== Golgi phosphoprotein 3 (GOLPH3) in Homo sapiens (entries 1 to 226 of 680) ==

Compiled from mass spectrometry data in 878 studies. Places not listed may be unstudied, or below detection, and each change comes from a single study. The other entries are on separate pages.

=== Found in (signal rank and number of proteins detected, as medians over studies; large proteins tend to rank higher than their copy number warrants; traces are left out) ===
blood serum — no. 340 of 1300 (1 study)
LX-2 cells — no. 1200 of 7300 (2 studies, 1100 to 1200)
ABC-1 cells — no. 780 of 3300 (1 study)
HUVEC-CS cells — no. 1100 of 5900 (1 study)
HMC3 cells — no. 1300 of 8100 (2 studies, 1200 to 1400)
LM3 cells — no. 1100 of 5300 (1 study)
head and neck squamous cell carcinoma tumor — no. 1500 of 9200 (1 study)
prostate cancer organoids — no. 1400 of 7100 (1 study)
bone marrow plasma cells — no. 1100 of 4900 (2 studies, 1100 to 1200)
COR-L24 cells — no. 1500 of 8500 (1 study)
THP-1 cells (Homo sapiens with Semliki Forest virus) — no. 1200 of 4900 (1 study)
intestinal epithelial cell monolayers — no. 1300 of 5500 (1 study)
bile duct — no. 1200 of 4600 (1 study)
induced hepatocytes — no. 1300 of 5900 (1 study)
BT-20 cells — no. 1300 of 6000 (2 studies, 1200 to 1500)
SEM cells — no. 1600 of 8100 (1 study)
osteoblasts — no. 1500 of 7100 (1 study)
H441 cells — no. 1600 of 7600 (3 studies, 850 to 2000)
telencephalic organoids — no. 1400 of 5900 (1 study)
Ewing sarcoma xenograft tumors (Homo sapiens with Mus musculus) — no. 1300 of 5600 (1 study)
bone marrow mesenchymal stem cells — no. 1500 of 7100 (1 study)
adipose-derived stem cells — no. 1000 of 3100 (1 study)
articular chondrocytes — no. 1600 of 7200 (1 study)
LP-1 cells — no. 1700 of 8100 (1 study)
patient-derived tumoroids — no. 1500 of 6600 (1 study)
OV81.2 cells — no. 1600 of 7200 (1 study)
BT-474 cells — no. 1400 of 5800 (4 studies, 810 to 2400)
786-O cells — no. 770 of 1600 (1 study)
cholangiocytes — no. 1600 of 7500 (1 study)
SK-BR-3 cells — no. 1400 of 5600 (3 studies, 1100 to 2800)
organotypic epidermis — no. 1600 of 6700 (1 study)
iPSC-derived macrophages — no. 1400 of 5300 (3 studies, 1300 to 2200)
memory T cells — no. 1500 of 5500 (1 study)
NCI-H929 cells — no. 1800 of 8500 (1 study)
NCI-H292 cells — no. 890 of 2000 (1 study)
foreskin fibroblasts — no. 1700 of 7200 (1 study)
HK-2 cells (Homo sapiens with Severe acute respiratory syndrome coronavirus 2) — no. 1300 of 4300 (1 study)
OPM-2 cells — no. 1800 of 8100 (1 study)
NCI-H1975 cells — no. 1800 of 7900 (1 study)
H292 cells — no. 830 of 1700 (1 study)
cartilage chondrocytes — no. 1100 of 3100 (1 study)
olfactory neuroepithelial cells — no. 1100 of 2900 (1 study)
PLB-985 cells — no. 1600 of 5900 (1 study)
A549-hACE2 cells — no. 1700 of 6700 (1 study)
mammary epithelial and breast cancer cell lines — no. 1300 of 4300 (1 study)
intestinal organoid monolayers (Homo sapiens with microbial community) — no. 1600 of 6300 (1 study)
Hep3B2.1-7 cells — no. 1700 of 6600 (1 study)
MDA-MB-468 cells — no. 1600 of 6200 (4 studies, 1300 to 2800)
AC16 cells — no. 1700 of 6500 (2 studies, 1500 to 1900)
A549-hACE2 cells (Homo sapiens with Severe acute respiratory syndrome coronavirus 2) — no. 1700 of 6700 (1 study)
HFFF-TERT fibroblasts (Homo sapiens with human cytomegalovirus) — no. 1600 of 5800 (1 study)
CHME3 cells — no. 1300 of 3800 (1 study)
OCI-AML3 cells — no. 1400 of 4300 (3 studies, 1200 to 1900)
pluripotent stem cells — no. 1600 of 5600 (1 study)
PL-21 cells — no. 1600 of 5700 (1 study)
chorionic villi — no. 830 of 1500 (1 study)
H9 embryonic stem cells — no. 1400 of 4600 (1 study)
MCF7 and T47D cells — no. 1800 of 7400 (1 study)
peripheral blood AML blasts — no. 1600 of 5500 (1 study)
trophectoderm-like cells — no. 2000 of 8600 (1 study)
prostate — no. 1500 of 4700 (2 studies, 1200 to 1800)
kidney tubular epithelial cells — no. 2100 of 9200 (1 study)
MAST109 cells — no. 2000 of 8700 (1 study)
Caki-1 cells — no. 1000 of 2200 (1 study)
skin organoid epidermis — no. 1900 of 7100 (1 study)
SNU-C5 cells (Homo sapiens with Escherichia coli) — no. 2100 of 9100 (1 study)
RERF-LC-KJ cells — no. 1300 of 3300 (1 study)
KM12C cells — no. 1800 of 6800 (1 study)
fibroblasts (Homo sapiens with Murine respirovirus) — no. 1900 of 7300 (1 study)
SNU-C5 cells — no. 2000 of 8000 (1 study)
VCaP cells — no. 1800 of 6300 (2 studies, 1500 to 2000)
peripheral blood leukemia cells — no. 1700 of 5600 (3 studies, 1700 to 2000)
osteosarcoma cells — no. 1900 of 7100 (1 study)
HCC827 cells — no. 1500 of 4500 (2 studies, 640 to 2400)
OV231 cells — no. 2000 of 7200 (1 study)
bone marrow mesenchymal progenitor cells — no. 1400 of 3500 (1 study)
MM6 cells — no. 1800 of 5900 (1 study)
MO3.13 cells — no. 1200 of 2600 (2 studies, 1100 to 1300)
ML-2 cells — no. 1800 of 5800 (1 study)
lung tumor — no. 1800 of 5700 (4 studies, 1400 to 2100)
bladder cancer cell lines — no. 1600 of 4900 (1 study)
embryoid bodies — no. 2000 of 7200 (1 study)
OECM-1 cells — no. 1900 of 6700 (1 study)
pancreatic tumor — no. 2200 of 8200 (2 studies, 1400 to 2900)
CD4+ CAR-T cells — no. 1700 of 5100 (1 study)
cancer cell lines — no. 2000 of 6900 (2 studies, 1900 to 2100)
SNU-423 cells — no. 2000 of 6600 (1 study)
HBLAK cells — no. 1200 of 2400 (1 study)
Mono-Mac-6 cells — no. 1900 of 6000 (1 study)
cultured cancer cells — no. 2200 of 8300 (1 study)
circulating osteoprogenitor cells — no. 1300 of 2900 (1 study)
HCC1937 cells — no. 1600 of 4100 (1 study)
PEO1 cells — no. 1900 of 6300 (1 study)
KM12SM cells — no. 2000 of 6700 (1 study)
induced pluripotent stem cells — no. 2100 of 7500 (16 studies, middle half 1800 to 2700)
AMO-1 cells — no. 1800 of 5300 (1 study)
MDA-MB-231-LM2 cells — no. 1900 of 5600 (1 study)
KG-1 cells — no. 1900 of 6000 (1 study)
trophoblast stem cells — no. 1800 of 5200 (2 studies, 1600 to 2000)
granulosa cells — no. 1800 of 5200 (2 studies, 1600 to 2000)
CD4+ T cells — no. 2200 of 7700 (2 studies, 1800 to 2700)
liver spheroids — no. 1900 of 5900 (1 study)
peripheral blood leukocytes — no. 1600 of 4100 (1 study)
placenta — no. 1000 of 1600 (1 study)
EGI-1 cells — no. 1900 of 5800 (1 study)
naive T cells — no. 1900 of 5400 (1 study)
Flp-In 293 cells — no. 2200 of 7700 (1 study)
KM12 cells — no. 1900 of 5500 (2 studies)
blood platelets — no. 1500 of 3700 (2 studies, 1200 to 1800)
Mast97 cells — no. 2400 of 8700 (1 study)
EOL-1 cells — no. 2000 of 5900 (1 study)
NCI-H1568 cells — no. 2200 of 7200 (1 study)
LS174T cells — no. 2000 of 6000 (1 study)
Hs 578T cells — no. 2000 of 5600 (2 studies, 1600 to 2300)
A549 cells (Homo sapiens with Influenza B virus) — no. 1900 of 5300 (1 study)
Tig120 fibroblasts — no. 1500 of 3500 (1 study)
JJN-3 cells — no. 2400 of 8400 (1 study)
THP-1 cells (Homo sapiens with Mycobacterium marinum) — no. 1400 of 3100 (1 study)
iPSC-derived cardioids — no. 1800 of 4600 (1 study)
HL-60 cells — no. 1900 of 5500 (4 studies, 1300 to 3000)
THP-1 cells — no. 1900 of 5100 (15 studies, middle half 1500 to 2100)
iPSC-derived endothelial cells — no. 2100 of 6700 (1 study)
SIG-M5 cells — no. 2000 of 5800 (1 study)
BT-549 cells — no. 2000 of 5900 (4 studies, 1700 to 2600)
RC-K8 cells — no. 2300 of 7800 (1 study)
midbrain organoids — no. 2100 of 6300 (1 study)
KMS-34 cells — no. 1800 of 4700 (1 study)
neurons — no. 2000 of 5800 (1 study)
THP-1 macrophages — no. 1800 of 4800 (8 studies, middle half 1500 to 2400)
H460 cells — no. 2100 of 6500 (1 study)
KG-1a cells — no. 2000 of 6000 (1 study)
DAOY cells — no. 2000 of 5900 (2 studies, 1400 to 2700)
SeAx cells — no. 1600 of 3500 (1 study)
Capan-2 cells — no. 1600 of 3600 (2 studies, 1200 to 2000)
RT-112 cells — no. 1400 of 2600 (2 studies, 1100 to 1600)
breast tumor — no. 1800 of 4700 (4 studies, 1500 to 2400)
iPS cells — no. 1700 of 3800 (4 studies, 1400 to 3500)
MM.1S cells — no. 2000 of 5600 (8 studies, middle half 1800 to 2100)
A-498 cells — no. 2300 of 7400 (1 study)
CD8+ CAR-T cells — no. 2100 of 6400 (1 study)
pancreatic tumor epithelium — no. 1500 of 3200 (1 study)
T47D cells — no. 1900 of 5200 (6 studies, 1700 to 2200)
SKM-1 cells — no. 2100 of 6000 (1 study)
Calu-3 cells (Homo sapiens with Severe acute respiratory syndrome coronavirus 2) — no. 2300 of 7400 (4 studies, 1800 to 3200)
fibroblasts (Homo sapiens with Human betaherpesvirus 5) — no. 2200 of 6900 (1 study)
QBI-293 cells — no. 2300 of 7000 (1 study)
neural progenitor cells — no. 2200 of 6500 (4 studies, 1000 to 2700)
SK-MEL-147 cells — no. 2400 of 8000 (1 study)
giant cell tumor of bone cells — no. 2300 of 7000 (1 study)
N/TERT-1 keratinocytes — no. 2300 of 6900 (1 study)
HepG2 cells — no. 2200 of 6400 (18 studies, middle half 1600 to 2600)
OCI-AML5 cells — no. 2100 of 5900 (1 study)
HFFF-TERT fibroblasts — no. 2300 of 6900 (2 studies, 2100 to 2400)
SW620 cells — no. 2200 of 6700 (4 studies, 2100 to 2400)
HFFF-TERT fibroblasts (Homo sapiens with Vaccinia virus) — no. 2300 of 6900 (2 studies, 2000 to 2600)
HT-29 cells — no. 2300 of 7100 (6 studies, 1100 to 3200)
A549 cells (Homo sapiens with Human adenovirus C serotype 5) — no. 2100 of 5600 (1 study)
SiHa cells (Homo sapiens with Human papillomavirus type 16) — no. 1700 of 3900 (1 study)
MDA-MB-415 cells — no. 1700 of 4000 (1 study)
MOLM-13 cells — no. 2100 of 5800 (3 studies, 1900 to 2900)
NALM-6 cells — no. 2500 of 8100 (1 study)
AML blasts — no. 2100 of 5800 (2 studies, 1800 to 2400)
endothelial colony forming cells — no. 2500 of 8300 (1 study)
SCC61 cells — no. 1600 of 3300 (1 study)
H1944 cells — no. 1400 of 2700 (1 study)
WM239A cells — no. 2300 of 7200 (1 study)
lung — no. 2100 of 5800 (5 studies, 1300 to 2500)
NB4 cells — no. 1900 of 4900 (2 studies, 1800 to 2000)
HGEK-16 gingival keratinocytes (Homo sapiens with Aggregatibacter aphrophilus) — no. 1600 of 3300 (1 study)
exocrine pancreas parenchyma — no. 1400 of 2500 (1 study)
macrophages — no. 1700 of 3600 (2 studies, 1500 to 1900)
Huh7 cells (Homo sapiens with SARS coronavirus) — no. 2200 of 6500 (1 study)
lung adenocarcinoma cells — no. 2400 of 7100 (2 studies)
HAP1 cells — no. 2400 of 7100 (11 studies, middle half 2100 to 2600)
MFM223 and MDA-MB-231 cells — no. 2400 of 6900 (1 study)
KCNR cells — no. 2600 of 8700 (1 study)
GP2d cells — no. 2200 of 6200 (1 study)
1BR3-hTERT cells — no. 2400 of 7400 (1 study)
MV4-11 cells — no. 2300 of 6300 (6 studies, 1300 to 3400)
SCC-25 cells — no. 1600 of 3300 (1 study)
ChiPS4 cells — no. 1800 of 3900 (1 study)
OCI-AML2 cells — no. 2100 of 5200 (2 studies, 1700 to 2400)
enteroids — no. 2300 of 6300 (1 study)
double-positive cells — no. 2200 of 5800 (1 study)
NT2-D1 cells — no. 2000 of 4800 (1 study)
A375R cells — no. 2200 of 5600 (1 study)
UT-7 cells — no. 2200 of 5900 (1 study)
Merkel cell carcinoma xenograft tumor (Homo sapiens with Mus musculus) — no. 3000 of 11000 (1 study)
AsPC-1 cells — no. 2100 of 5300 (2 studies)
cancer-associated fibroblasts — no. 2400 of 6700 (2 studies, 2100 to 2600)
Caco-2 cells (Homo sapiens with Severe acute respiratory syndrome coronavirus 2) — no. 2100 of 5100 (4 studies, 1000 to 2700)
SW1463 cells — no. 2700 of 8600 (1 study)
pericytes (Homo sapiens with Human immunodeficiency virus 1 with Severe acute respiratory syndrome coronavirus 2) — no. 2300 of 6500 (1 study)
HEK293 cells — no. 2300 of 6300 (38 studies, middle half 2100 to 2800)
U2OS cells — no. 2400 of 6500 (12 studies, middle half 2100 to 2700)
stem cell-derived cerebral organoids — no. 2200 of 5600 (1 study)
hepatic progenitor cells — no. 1700 of 3400 (1 study)
gastric cancer cell lines — no. 2500 of 7500 (1 study)
craniopharyngioma — no. 2100 of 5300 (1 study)
LM2 cells — no. 2500 of 7400 (1 study)
cervical squamous cell carcinoma cells — no. 2300 of 6300 (1 study)
retinal pigment epithelium — no. 2500 of 7100 (1 study)
renal proximal tubular epithelial cells (Homo sapiens with BK polyomavirus) — no. 2500 of 7500 (1 study)
skin fibroblasts — no. 1900 of 4300 (8 studies, middle half 1700 to 3000)
mature monocyte-derived dendritic cells (Homo sapiens with human herpesvirus 2) — no. 1800 of 3800 (1 study)
cerebral organoids — no. 2400 of 6500 (6 studies, 1900 to 4200)
CFPAC-1 cells — no. 1300 of 2100 (1 study)
neural stem cells — no. 2700 of 8400 (2 studies, 2300 to 3100)
iPSC-derived microglia — no. 2400 of 6500 (3 studies, 1400 to 3100)
bone marrow mesenchymal stromal cells — no. 2300 of 5800 (1 study)
NCI-H660 cells — no. 2900 of 9500 (1 study)
A431 cells — no. 2300 of 6200 (4 studies, 1600 to 2400)
BE(2)-C cells — no. 2500 of 7400 (1 study)
MelJuSo cells — no. 2100 of 5000 (2 studies, 1800 to 2400)
HEL92.1.7 cells — no. 2300 of 5800 (1 study)
pancreatic duct-like organoids — no. 2100 of 5200 (2 studies, 1900 to 2300)
A549 cells (Homo sapiens with Severe acute respiratory syndrome coronavirus 2) — no. 2000 of 4500 (3 studies, 1300 to 2900)
acute myeloid leukemia cells — no. 1900 of 4300 (1 study)
HGEK-16 gingival keratinocytes (Homo sapiens with Aggregatibacter actinomycetemcomitans) — no. 1700 of 3300 (1 study)
TT cells — no. 2700 of 8100 (1 study)
MCF-7 cells — no. 2000 of 4600 (30 studies, middle half 1700 to 2300)
meninges — no. 1500 of 2400 (1 study)
dermal fibroblasts — no. 2200 of 5700 (9 studies, middle half 1800 to 2500)
K562 cells — no. 2400 of 6200 (19 studies, middle half 2000 to 2800)
kidney organoids — no. 1900 of 4200 (1 study)
iPSC-derived cardiac cells — no. 2500 of 6800 (1 study)